Title: Homo sapiens ZBTB3 – Zinc finger and BTB domain-containing protein 3

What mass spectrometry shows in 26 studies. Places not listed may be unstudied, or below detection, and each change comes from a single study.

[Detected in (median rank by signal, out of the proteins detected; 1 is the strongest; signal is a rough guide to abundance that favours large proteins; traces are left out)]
  blastocyst — rank 3900 of 5800 (1 study)
  embryonic stem cells — rank 5300 of 8000 (2 studies, 4400 to 6100)
  induced pluripotent stem cells — rank 5300 of 7900 (6 studies, 4600 to 6000)
  embryoid bodies — rank 5900 of 9500 (1 study)
  Huh7 cells — rank 6700 of 11000 (1 study)
  iPSC-derived cardiomyocytes — rank 7600 of 11000 (1 study)

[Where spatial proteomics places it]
  cytosol, including cytoskeleton (UniProt gives nucleus) — HCC827 cells, NCI-H322 cells
  nucleosol — MCF7 cells
  nucleus — HEK293 cells

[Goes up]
  elesclomol with CuCl2 vs vehicle (DMSO) [human HT-1080 fibrosarcoma cells]: 1.3× (n=3)
  replicative senescence vs proliferative [human IMR90 lung fibroblasts]: 1.5× (n=4)
  iPSC 201B7 vs parental dermal fibroblasts [human induced pluripotent stem cells 201B7 vs human dermal fibroblasts HDF1388 in culture]: quantified only in iPSC (n=3)
  chronic BRAF-inhibitor resistant vs parental, both DMSO-treated [human K029A melanoma cells]: 1.5× (n=3)
  CTCF degradation by IAA (48 h) vs untreated [human SEM B-cell acute lymphoblastic leukemia cells carrying an auxin-inducible degron on CTCF]: 1.3× (n=3)

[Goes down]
  cortical organoids (IDMA medium) vs undifferentiated iPSCs [10-week cortical organoids differentiated from human induced pluripotent stem cells vs human induced pluripotent stem cells (UCLiOO017-A-1 line)]: quantified only in iPSC (n=3)
  embryoid body differentiation vs undifferentiated stem cells [embryoid bodies differentiated from human H9 embryonic stem cells vs human H9 embryonic stem cells]: 1.4× (n=3)
  embryoid body differentiation vs undifferentiated stem cells [embryoid bodies differentiated from human HS980 embryonic stem cells vs human HS980 embryonic stem cells]: 2.8× (n=3)
  day 1 vs day 0 of neuronal differentiation [H9 human embryonic stem cells differentiating into induced neurons by NGN2 induction]: 2× (n=2)
  day 2 vs day 0 of neuronal differentiation [H9 human embryonic stem cells differentiating into induced neurons by NGN2 induction]: 3.4× (n=2)
  day 4 vs day 0 of neuronal differentiation [H9 human embryonic stem cells differentiating into induced neurons by NGN2 induction]: 4.2× (n=2)
  day 6 vs day 0 of neuronal differentiation [H9 human embryonic stem cells differentiating into induced neurons by NGN2 induction]: 5.6× (n=2); this study has 3 more such comparisons
  day 7 of neuronal induction vs undifferentiated iPSCs [human iPSC-derived cells carrying doxycycline-inducible NGN2, cultured feeder-free]: quantified only in iPSC (n=3)
  iPSC-derived endothelial cells (day 21) vs undifferentiated iPSCs [human iPSC-derived endothelial cells vs human induced pluripotent stem cells]: quantified only in iPSC (n=3)
  day 17 of differentiation vs day 0 [human induced pluripotent stem cells differentiated into keratinocytes in culture]: quantified only in Day 0 (n=5)
  day 3 of neuronal differentiation vs undifferentiated iPSCs [human KOLF2.1J iPSCs differentiated into neurons in culture]: 2.7× (n=5)
  day 7 of neuronal differentiation vs undifferentiated iPSCs [human KOLF2.1J iPSCs differentiated into neurons in culture]: 3.4× (n=5)
  day 10 of neuronal differentiation vs undifferentiated iPSCs [human KOLF2.1J iPSCs differentiated into neurons in culture]: 5× (n=5)
  day 14 of neuronal differentiation vs undifferentiated iPSCs [human KOLF2.1J iPSCs differentiated into neurons in culture]: 3.4× (n=5)
  day 21 of neuronal differentiation vs undifferentiated iPSCs [human KOLF2.1J iPSCs differentiated into neurons in culture]: 4.5× (n=5)
  day 4 of differentiation vs day 0 iPSCs [human Ff-I01 iPSCs differentiated into hepatocyte-like cells in 2D culture]: 2.1× (n=2)
  day 7 of differentiation vs day 0 iPSCs [human Ff-I01 iPSCs differentiated into hepatocyte-like cells in 2D culture]: 1.7× (n=3)
  day 9 of differentiation vs day 0 iPSCs [human Ff-I01 iPSCs differentiated into hepatocyte-like cells in 2D culture]: 1.9× (n=3)
  day 11 of differentiation vs day 0 iPSCs [human Ff-I01 iPSCs differentiated into hepatocyte-like cells in 2D culture]: 2.5× (n=3); this study has 3 more such comparisons
  2% DMSO vs N2B27 medium without DMSO [human naive pluripotent stem cells differentiated in 2D culture toward trophectoderm]: 1.9×

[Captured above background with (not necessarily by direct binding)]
  TurboID-HMGB2 pull-down vs nuclear-localized TurboID control [streptavidin pull-downs of biotinylated proteins from human A375 melanoma cells expressing TurboID-HMGB2 vs streptavidin pull-downs of biotinylated proteins from human A375 melanoma cells expressing nuclear-localized TurboID]: 2× (n=3)
  anti-BAF155 pull-down vs rabbit IgG control [co-immunoprecipitations from nuclear fractions of human NCI-H660 cells]: quantified only in BAF155 H660 (n=3)

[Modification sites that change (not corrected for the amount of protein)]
  S213 phosphorylation (Q9H5J0): 10% serum (10 min) vs untreated [human HaCaT cells]: 29× higher (n=4)
  S362 phosphorylation (Q9H5J0): DYRK1B-SFB overexpression (doxycycline, 36 h) vs DYRK1B control line [human RPE1 epithelial cells]: 2.2× higher (n=2)
  T230 phosphorylation (Q9H5J0): 10% serum (10 min) vs untreated [human cardiac myocytes (HCM) in culture]: 52× higher (n=4)